FTN_1748, Ferredoxin, Francisella tularensis

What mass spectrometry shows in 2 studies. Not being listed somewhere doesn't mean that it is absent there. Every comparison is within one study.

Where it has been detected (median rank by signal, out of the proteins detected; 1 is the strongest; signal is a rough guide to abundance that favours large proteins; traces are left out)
* cultured cells | rank 540 of 1300 (1 study)

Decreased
* lpxD1 null mutant vs wild type, both at 18 °C [membrane-enriched fraction of Francisella tularensis subsp. novicida U112 cultures]: 3-fold (n=3)
* lpxL null mutant vs wild type, both at 21 °C [membrane-enriched fraction of Francisella tularensis subsp. novicida U112 cultures]: 1.7-fold (n=3)